## Proteome of an artificial four-member human gut bacterial consortium grown on fructose (1 to 130 of 3126)

This community combines four butyrate-associated human gut anaerobes: Anaerobutyricum hallii, Roseburia intestinalis, Marvinbryantia formatexigens and Faecalibacterium prausnitzii. The study distinguishes this artificial consortium from the same members grown together in one culture. Cells were in YCFA medium with fructose as the added carbon source, and the proteins of all members were measured together in the cell pellet.

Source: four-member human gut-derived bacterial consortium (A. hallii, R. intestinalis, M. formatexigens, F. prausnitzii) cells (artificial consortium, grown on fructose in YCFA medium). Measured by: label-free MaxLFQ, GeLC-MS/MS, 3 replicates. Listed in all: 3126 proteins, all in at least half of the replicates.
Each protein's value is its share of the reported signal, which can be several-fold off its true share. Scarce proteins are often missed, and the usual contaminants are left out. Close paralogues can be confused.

{"rank": 1, "gene or accession": "WP_005931138.1", "name": "type I glyceraldehyde-3-phosphate dehydrogenase", "matched species": "Faecalibacterium prausnitzii", "abundance (ppm)": 33000}
{"rank": 2, "gene or accession": "WP_005932742.1", "name": "acetyl-CoA C-acetyltransferase", "matched species": "Faecalibacterium prausnitzii", "abundance (ppm)": 26000}
{"rank": 3, "gene or accession": "WP_005930548.1", "name": "elongation factor Tu", "matched species": "Faecalibacterium prausnitzii", "abundance (ppm)": 24000}
{"rank": 4, "gene or accession": "WP_005932746.1", "name": "3-hydroxybutyryl-CoA dehydrogenase", "matched species": "Faecalibacterium prausnitzii", "abundance (ppm)": 22000}
{"rank": 5, "gene or accession": "WP_006858106.1", "name": "type I glyceraldehyde-3-phosphate dehydrogenase", "matched species": "", "abundance (ppm)": 19000}
{"rank": 6, "gene or accession": "WP_005935035.1", "name": "hypothetical protein", "matched species": "", "abundance (ppm)": 17000}
{"rank": 7, "gene or accession": "WP_035394767.1", "name": "nitrogen fixation protein NifU", "matched species": "Faecalibacterium prausnitzii", "abundance (ppm)": 17000}
{"rank": 8, "gene or accession": "FAEPRAA2165_01342", "name": "Microbial anti-inflammatory molecule", "matched species": "Faecalibacterium duncaniae", "abundance (ppm)": 16000}
{"rank": 9, "gene or accession": "WP_006859046.1", "name": "elongation factor Tu", "matched species": "", "abundance (ppm)": 12000}
{"rank": 10, "gene or accession": "WP_015560964.1", "name": "acetyl-CoA C-acetyltransferase", "matched species": "", "abundance (ppm)": 11000}
{"rank": 11, "gene or accession": "WP_005931064.1", "name": "phosphoglycerate kinase", "matched species": "Faecalibacterium prausnitzii", "abundance (ppm)": 9600}
{"rank": 12, "gene or accession": "WP_006858744.1", "name": "hypothetical protein", "matched species": "", "abundance (ppm)": 9600}
{"rank": 13, "gene or accession": "WP_005929303.1", "name": "bifunctional 4-hydroxy-3-methylbut-2-enyl diphosphate reductase/30S ribosomal protein S1", "matched species": "Faecalibacterium prausnitzii", "abundance (ppm)": 9400}
{"rank": 14, "gene or accession": "WP_005932750.1", "name": "electron transfer flavoprotein subunit beta/FixA family protein", "matched species": "Faecalibacterium prausnitzii", "abundance (ppm)": 9400}
{"rank": 15, "gene or accession": "WP_005934907.1", "name": "50S ribosomal protein L6", "matched species": "Faecalibacterium prausnitzii", "abundance (ppm)": 7500}
{"rank": 16, "gene or accession": "WP_005932744.1", "name": "enoyl-CoA hydratase", "matched species": "Faecalibacterium prausnitzii", "abundance (ppm)": 7300}
{"rank": 17, "gene or accession": "WP_035394757.1", "name": "formate C-acetyltransferase", "matched species": "Faecalibacterium prausnitzii", "abundance (ppm)": 6900}
{"rank": 18, "gene or accession": "WP_006855636.1", "name": "substrate-binding domain-containing protein", "matched species": "Roseburia intestinalis", "abundance (ppm)": 6800}
{"rank": 19, "gene or accession": "WP_005932850.1", "name": "elongation factor Ts", "matched species": "Faecalibacterium prausnitzii", "abundance (ppm)": 6400}
{"rank": 20, "gene or accession": "WP_005931165.1", "name": "50S ribosomal protein L7/L12", "matched species": "Faecalibacterium prausnitzii", "abundance (ppm)": 6400}
{"rank": 21, "gene or accession": "WP_006855164.1", "name": "acyl-CoA dehydrogenase", "matched species": "", "abundance (ppm)": 6400}
{"rank": 22, "gene or accession": "WP_035394408.1", "name": "50S ribosomal protein L21", "matched species": "Faecalibacterium prausnitzii", "abundance (ppm)": 6100}
{"rank": 23, "gene or accession": "WP_005934816.1", "name": "phosphoenolpyruvate carboxykinase (ATP)", "matched species": "Faecalibacterium prausnitzii", "abundance (ppm)": 5600}
{"rank": 24, "gene or accession": "WP_005934914.1", "name": "30S ribosomal protein S3", "matched species": "", "abundance (ppm)": 5500}
{"rank": 25, "gene or accession": "WP_005930157.1", "name": "pyruvate, phosphate dikinase", "matched species": "Faecalibacterium prausnitzii", "abundance (ppm)": 5500}
{"rank": 26, "gene or accession": "WP_006855162.1", "name": "electron transfer flavoprotein subunit alpha/FixB family protein", "matched species": "Roseburia intestinalis", "abundance (ppm)": 5300}
{"rank": 27, "gene or accession": "WP_005932752.1", "name": "electron transfer flavoprotein subunit alpha/FixB family protein", "matched species": "Faecalibacterium prausnitzii", "abundance (ppm)": 5300}
{"rank": 28, "gene or accession": "WP_005935203.1", "name": "class II fructose-1,6-bisphosphate aldolase", "matched species": "Faecalibacterium prausnitzii", "abundance (ppm)": 5300}
{"rank": 29, "gene or accession": "WP_005921120.1", "name": "zinc-binding protein", "matched species": "", "abundance (ppm)": 5100}
{"rank": 30, "gene or accession": "WP_006858743.1", "name": "hypothetical protein", "matched species": "", "abundance (ppm)": 4900}
{"rank": 31, "gene or accession": "WP_006858105.1", "name": "phosphoglycerate kinase", "matched species": "", "abundance (ppm)": 4800}
{"rank": 32, "gene or accession": "WP_006855227.1", "name": "class II fructose-1,6-bisphosphate aldolase", "matched species": "", "abundance (ppm)": 4700}
{"rank": 33, "gene or accession": "WP_005931061.1", "name": "triose-phosphate isomerase", "matched species": "Faecalibacterium prausnitzii", "abundance (ppm)": 4600}
{"rank": 34, "gene or accession": "EET58967.1", "name": "translation elongation factor Tu", "matched species": "Marvinbryantia formatexigens", "abundance (ppm)": 4400}
{"rank": 35, "gene or accession": "WP_005934911.1", "name": "50S ribosomal protein L24", "matched species": "", "abundance (ppm)": 4400}
{"rank": 36, "gene or accession": "WP_006855857.1", "name": "3-hydroxybutyryl-CoA dehydratase", "matched species": "Roseburia intestinalis", "abundance (ppm)": 4400}
{"rank": 37, "gene or accession": "WP_005932748.1", "name": "acyl-CoA dehydrogenase", "matched species": "Faecalibacterium prausnitzii", "abundance (ppm)": 4400}
{"rank": 38, "gene or accession": "WP_006855163.1", "name": "electron transfer flavoprotein subunit beta/FixA family protein", "matched species": "", "abundance (ppm)": 4400}
{"rank": 39, "gene or accession": "WP_015520873.1", "name": "3-hydroxyacyl-CoA dehydrogenase", "matched species": "", "abundance (ppm)": 4300}
{"rank": 40, "gene or accession": "WP_005931181.1", "name": "50S ribosomal protein L11", "matched species": "Faecalibacterium prausnitzii", "abundance (ppm)": 4300}
{"rank": 41, "gene or accession": "WP_005937976.1", "name": "30S ribosomal protein S13", "matched species": "", "abundance (ppm)": 4200}
{"rank": 42, "gene or accession": "WP_005931168.1", "name": "50S ribosomal protein L10", "matched species": "Faecalibacterium prausnitzii", "abundance (ppm)": 4200}
{"rank": 43, "gene or accession": "WP_005932669.1", "name": "propionyl-CoA carboxylase", "matched species": "Faecalibacterium prausnitzii", "abundance (ppm)": 4000}
{"rank": 44, "gene or accession": "WP_005932902.1", "name": "elongation factor P", "matched species": "Faecalibacterium prausnitzii", "abundance (ppm)": 4000}
{"rank": 45, "gene or accession": "WP_005929235.1", "name": "carbon starvation protein A", "matched species": "Faecalibacterium prausnitzii", "abundance (ppm)": 4000}
{"rank": 46, "gene or accession": "WP_005934893.1", "name": "30S ribosomal protein S4", "matched species": "Faecalibacterium prausnitzii", "abundance (ppm)": 4000}
{"rank": 47, "gene or accession": "WP_005929090.1", "name": "pyruvate:ferredoxin (flavodoxin) oxidoreductase", "matched species": "Faecalibacterium prausnitzii", "abundance (ppm)": 3900}
{"rank": 48, "gene or accession": "WP_035394124.1", "name": "hypothetical protein", "matched species": "Faecalibacterium prausnitzii", "abundance (ppm)": 3800}
{"rank": 49, "gene or accession": "WP_005931176.1", "name": "50S ribosomal protein L1", "matched species": "Faecalibacterium prausnitzii", "abundance (ppm)": 3600}
{"rank": 50, "gene or accession": "WP_005933521.1", "name": "ABC transporter substrate-binding protein", "matched species": "Faecalibacterium prausnitzii", "abundance (ppm)": 3500}
{"rank": 51, "gene or accession": "WP_099357292.1", "name": "substrate-binding domain-containing protein", "matched species": "Faecalibacterium prausnitzii", "abundance (ppm)": 3500}
{"rank": 52, "gene or accession": "WP_005931922.1", "name": "hypothetical protein", "matched species": "Faecalibacterium prausnitzii", "abundance (ppm)": 3400}
{"rank": 53, "gene or accession": "WP_035394088.1", "name": "30S ribosomal protein S2", "matched species": "Faecalibacterium prausnitzii", "abundance (ppm)": 3400}
{"rank": 54, "gene or accession": "WP_006857863.1", "name": "30S ribosomal protein S3", "matched species": "Roseburia intestinalis", "abundance (ppm)": 3300}
{"rank": 55, "gene or accession": "WP_005920365.1", "name": "HPr family phosphocarrier protein", "matched species": "", "abundance (ppm)": 3300}
{"rank": 56, "gene or accession": "EET59266.1", "name": "glyceraldehyde-3-phosphate dehydrogenase, type I", "matched species": "Marvinbryantia formatexigens", "abundance (ppm)": 3100}
{"rank": 57, "gene or accession": "WP_005934917.1", "name": "50S ribosomal protein L2", "matched species": "Faecalibacterium prausnitzii", "abundance (ppm)": 3100}
{"rank": 58, "gene or accession": "WP_005934909.1", "name": "50S ribosomal protein L5", "matched species": "", "abundance (ppm)": 3000}
{"rank": 59, "gene or accession": "WP_005934908.1", "name": "30S ribosomal protein S8", "matched species": "", "abundance (ppm)": 3000}
{"rank": 60, "gene or accession": "WP_055195251.1", "name": "elongation factor G", "matched species": "Roseburia intestinalis", "abundance (ppm)": 3000}
{"rank": 61, "gene or accession": "WP_006858020.1", "name": "phosphoenolpyruvate carboxykinase (ATP)", "matched species": "Roseburia intestinalis", "abundance (ppm)": 2900}
{"rank": 62, "gene or accession": "WP_005934920.1", "name": "50S ribosomal protein L4", "matched species": "Faecalibacterium prausnitzii", "abundance (ppm)": 2900}
{"rank": 63, "gene or accession": "WP_005932243.1", "name": "twin-arginine translocation signal domain-containing protein", "matched species": "Faecalibacterium prausnitzii", "abundance (ppm)": 2800}
{"rank": 64, "gene or accession": "WP_035393669.1", "name": "BMP family ABC transporter substrate-binding protein", "matched species": "Faecalibacterium prausnitzii", "abundance (ppm)": 2800}
{"rank": 65, "gene or accession": "WP_134523355.1", "name": "pyruvate, phosphate dikinase", "matched species": "Roseburia intestinalis", "abundance (ppm)": 2800}
{"rank": 66, "gene or accession": "WP_006857464.1", "name": "elongation factor Ts", "matched species": "Roseburia intestinalis", "abundance (ppm)": 2700}
{"rank": 67, "gene or accession": "WP_005934919.1", "name": "50S ribosomal protein L23", "matched species": "", "abundance (ppm)": 2700}
{"rank": 68, "gene or accession": "WP_005934894.1", "name": "30S ribosomal protein S11", "matched species": "", "abundance (ppm)": 2700}
{"rank": 69, "gene or accession": "WP_082210757.1", "name": "elongation factor G", "matched species": "Faecalibacterium prausnitzii", "abundance (ppm)": 2700}
{"rank": 70, "gene or accession": "WP_006857953.1", "name": "pyruvate:ferredoxin (flavodoxin) oxidoreductase", "matched species": "Roseburia intestinalis", "abundance (ppm)": 2700}
{"rank": 71, "gene or accession": "WP_015521323.1", "name": "sn-glycerol-3-phosphate ABC transporter ATP-binding protein UgpC", "matched species": "Roseburia intestinalis", "abundance (ppm)": 2700}
{"rank": 72, "gene or accession": "WP_035394840.1", "name": "ACP S-malonyltransferase", "matched species": "Faecalibacterium prausnitzii", "abundance (ppm)": 2600}
{"rank": 73, "gene or accession": "WP_005935155.1", "name": "RnfABCDGE type electron transport complex subunit B", "matched species": "Faecalibacterium prausnitzii", "abundance (ppm)": 2500}
{"rank": 74, "gene or accession": "WP_006856622.1", "name": "extracellular solute-binding protein", "matched species": "Roseburia intestinalis", "abundance (ppm)": 2400}
{"rank": 75, "gene or accession": "WP_035394747.1", "name": "DNA-directed RNA polymerase subunit alpha", "matched species": "Faecalibacterium prausnitzii", "abundance (ppm)": 2400}
{"rank": 76, "gene or accession": "WP_005934342.1", "name": "trigger factor", "matched species": "Faecalibacterium prausnitzii", "abundance (ppm)": 2400}
{"rank": 77, "gene or accession": "WP_006855284.1", "name": "NADP-specific glutamate dehydrogenase", "matched species": "Roseburia intestinalis", "abundance (ppm)": 2400}
{"rank": 78, "gene or accession": "WP_006858040.1", "name": "30S ribosomal protein S1", "matched species": "Roseburia intestinalis", "abundance (ppm)": 2300}
{"rank": 79, "gene or accession": "WP_005935358.1", "name": "sn-glycerol-3-phosphate ABC transporter ATP-binding protein UgpC", "matched species": "Faecalibacterium prausnitzii", "abundance (ppm)": 2300}
{"rank": 80, "gene or accession": "WP_005921875.1", "name": "50S ribosomal protein L14", "matched species": "", "abundance (ppm)": 2300}
{"rank": 81, "gene or accession": "WP_035393999.1", "name": "LL-diaminopimelate aminotransferase", "matched species": "Faecalibacterium prausnitzii", "abundance (ppm)": 2300}
{"rank": 82, "gene or accession": "WP_006858104.1", "name": "triose-phosphate isomerase", "matched species": "", "abundance (ppm)": 2200}
{"rank": 83, "gene or accession": "WP_035394078.1", "name": "reverse rubrerythrin-1", "matched species": "Faecalibacterium prausnitzii", "abundance (ppm)": 2200}
{"rank": 84, "gene or accession": "WP_006857855.1", "name": "30S ribosomal protein S8", "matched species": "Roseburia intestinalis", "abundance (ppm)": 2200}
{"rank": 85, "gene or accession": "WP_005930552.1", "name": "30S ribosomal protein S7", "matched species": "", "abundance (ppm)": 2200}
{"rank": 86, "gene or accession": "WP_005934906.1", "name": "50S ribosomal protein L18", "matched species": "Faecalibacterium prausnitzii", "abundance (ppm)": 2200}
{"rank": 87, "gene or accession": "WP_035394456.1", "name": "50S ribosomal protein L19", "matched species": "Faecalibacterium prausnitzii", "abundance (ppm)": 2200}
{"rank": 88, "gene or accession": "WP_006857857.1", "name": "50S ribosomal protein L5", "matched species": "", "abundance (ppm)": 2200}
{"rank": 89, "gene or accession": "WP_006855725.1", "name": "50S ribosomal protein L10", "matched species": "Roseburia intestinalis", "abundance (ppm)": 2100}
{"rank": 90, "gene or accession": "WP_035394444.1", "name": "aspartate-semialdehyde dehydrogenase", "matched species": "Faecalibacterium prausnitzii", "abundance (ppm)": 2100}
{"rank": 91, "gene or accession": "WP_035393670.1", "name": "purine-nucleoside phosphorylase", "matched species": "Faecalibacterium prausnitzii", "abundance (ppm)": 2100}
{"rank": 92, "gene or accession": "WP_005934921.1", "name": "50S ribosomal protein L3", "matched species": "Faecalibacterium prausnitzii", "abundance (ppm)": 2000}
{"rank": 93, "gene or accession": "WP_006855724.1", "name": "50S ribosomal protein L7/L12", "matched species": "Roseburia intestinalis", "abundance (ppm)": 2000}
{"rank": 94, "gene or accession": "WP_005929625.1", "name": "twin-arginine translocation signal domain-containing protein", "matched species": "Faecalibacterium prausnitzii", "abundance (ppm)": 2000}
{"rank": 95, "gene or accession": "EET62624.1", "name": "ABC transporter, solute-binding protein", "matched species": "Marvinbryantia formatexigens", "abundance (ppm)": 1900}
{"rank": 96, "gene or accession": "WP_006858754.1", "name": "ketol-acid reductoisomerase", "matched species": "Roseburia intestinalis", "abundance (ppm)": 1900}
{"rank": 97, "gene or accession": "WP_005934902.1", "name": "50S ribosomal protein L15", "matched species": "", "abundance (ppm)": 1900}
{"rank": 98, "gene or accession": "EET60629.1", "name": "formate--tetrahydrofolate ligase", "matched species": "Marvinbryantia formatexigens", "abundance (ppm)": 1800}
{"rank": 99, "gene or accession": "WP_005932672.1", "name": "oxaloacetate decarboxylase subunit alpha", "matched species": "Faecalibacterium prausnitzii", "abundance (ppm)": 1800}
{"rank": 100, "gene or accession": "WP_005929995.1", "name": "30S ribosomal protein S9", "matched species": "", "abundance (ppm)": 1800}
{"rank": 101, "gene or accession": "WP_005935295.1", "name": "acyl carrier protein", "matched species": "Faecalibacterium prausnitzii", "abundance (ppm)": 1800}
{"rank": 102, "gene or accession": "WP_006856942.1", "name": "DUF2961 domain-containing protein", "matched species": "", "abundance (ppm)": 1800}
{"rank": 103, "gene or accession": "WP_005934905.1", "name": "30S ribosomal protein S5", "matched species": "Faecalibacterium prausnitzii", "abundance (ppm)": 1700}
{"rank": 104, "gene or accession": "EET60109.1", "name": "ribosomal protein S3", "matched species": "Marvinbryantia formatexigens", "abundance (ppm)": 1700}
{"rank": 105, "gene or accession": "WP_006857199.1", "name": "cysteine synthase A", "matched species": "Roseburia intestinalis", "abundance (ppm)": 1700}
{"rank": 106, "gene or accession": "WP_006857844.1", "name": "30S ribosomal protein S4", "matched species": "Roseburia intestinalis", "abundance (ppm)": 1700}
{"rank": 107, "gene or accession": "WP_015561558.1", "name": "phosphate acetyltransferase", "matched species": "Roseburia intestinalis", "abundance (ppm)": 1700}
{"rank": 108, "gene or accession": "WP_035394122.1", "name": "4Fe-4S binding protein", "matched species": "Faecalibacterium prausnitzii", "abundance (ppm)": 1700}
{"rank": 109, "gene or accession": "WP_005932671.1", "name": "biotin/lipoyl-binding protein", "matched species": "Faecalibacterium prausnitzii", "abundance (ppm)": 1700}
{"rank": 110, "gene or accession": "WP_005934923.1", "name": "30S ribosomal protein S10", "matched species": "", "abundance (ppm)": 1600}
{"rank": 111, "gene or accession": "WP_005931058.1", "name": "2,3-bisphosphoglycerate-independent phosphoglycerate mutase", "matched species": "Faecalibacterium prausnitzii", "abundance (ppm)": 1600}
{"rank": 112, "gene or accession": "WP_005932941.1", "name": "glucose-6-phosphate isomerase", "matched species": "Faecalibacterium prausnitzii", "abundance (ppm)": 1600}
{"rank": 113, "gene or accession": "WP_035394173.1", "name": "lactaldehyde reductase", "matched species": "Faecalibacterium prausnitzii", "abundance (ppm)": 1600}
{"rank": 114, "gene or accession": "WP_005932785.1", "name": "aminopeptidase", "matched species": "Faecalibacterium prausnitzii", "abundance (ppm)": 1500}
{"rank": 115, "gene or accession": "WP_015560096.1", "name": "30S ribosomal protein S13", "matched species": "", "abundance (ppm)": 1500}
{"rank": 116, "gene or accession": "EET58651.1", "name": "sugar-binding domain protein", "matched species": "Marvinbryantia formatexigens", "abundance (ppm)": 1500}
{"rank": 117, "gene or accession": "WP_005934828.1", "name": "hypothetical protein", "matched species": "Faecalibacterium prausnitzii", "abundance (ppm)": 1500}
{"rank": 118, "gene or accession": "WP_006855727.1", "name": "50S ribosomal protein L1", "matched species": "Roseburia intestinalis", "abundance (ppm)": 1400}
{"rank": 119, "gene or accession": "WP_005930554.1", "name": "30S ribosomal protein S12", "matched species": "Faecalibacterium prausnitzii", "abundance (ppm)": 1400}
{"rank": 120, "gene or accession": "WP_015520416.1", "name": "chaperonin GroEL", "matched species": "Roseburia intestinalis", "abundance (ppm)": 1300}
{"rank": 121, "gene or accession": "WP_005932736.1", "name": "butyryl-CoA:acetate CoA-transferase", "matched species": "Faecalibacterium prausnitzii", "abundance (ppm)": 1300}
{"rank": 122, "gene or accession": "WP_005933898.1", "name": "NADP-specific glutamate dehydrogenase", "matched species": "Faecalibacterium prausnitzii", "abundance (ppm)": 1300}
{"rank": 123, "gene or accession": "WP_005933879.1", "name": "ribosome recycling factor", "matched species": "Faecalibacterium prausnitzii", "abundance (ppm)": 1300}
{"rank": 124, "gene or accession": "EET58157.1", "name": "conserved carboxylase domain protein", "matched species": "Marvinbryantia formatexigens", "abundance (ppm)": 1300}
{"rank": 125, "gene or accession": "WP_005932539.1", "name": "chaperonin GroEL", "matched species": "Faecalibacterium prausnitzii", "abundance (ppm)": 1300}
{"rank": 126, "gene or accession": "WP_006857853.1", "name": "30S ribosomal protein S5", "matched species": "", "abundance (ppm)": 1300}
{"rank": 127, "gene or accession": "WP_005923362.1", "name": "50S ribosomal protein L27", "matched species": "", "abundance (ppm)": 1300}
{"rank": 128, "gene or accession": "WP_005934211.1", "name": "4-hydroxy-tetrahydrodipicolinate synthase", "matched species": "Faecalibacterium prausnitzii", "abundance (ppm)": 1300}
{"rank": 129, "gene or accession": "WP_006858501.1", "name": "iron-containing alcohol dehydrogenase", "matched species": "Roseburia intestinalis", "abundance (ppm)": 1300}
{"rank": 130, "gene or accession": "WP_006857946.1", "name": "PLP-dependent transferase", "matched species": "Roseburia intestinalis", "abundance (ppm)": 1200}

Faecalibacterium proteins are prominent at the top, including glyceraldehyde-3-phosphate dehydrogenase, the butyryl-CoA-forming enzymes and the Microbial Anti-inflammatory Molecule (MAM), a small protein characteristic of this genus. Glycolysis, translation factors, ribosomal proteins and electron transfer flavoproteins from Roseburia also rank highly. In a mixed culture, ranks reflect each species' share as well as each protein's level.